== Sus scrofa Transmembrane protein 131 (TMEM131) ==

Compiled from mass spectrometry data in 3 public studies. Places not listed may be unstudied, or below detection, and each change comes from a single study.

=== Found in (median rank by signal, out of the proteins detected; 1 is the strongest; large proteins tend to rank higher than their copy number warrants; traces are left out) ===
anterior pituitary cells: no. 2100 of 6400 (1 study)
granulosa cells: no. 2600 of 4300 (1 study)
pancreas: no. 3900 of 6000 (1 study)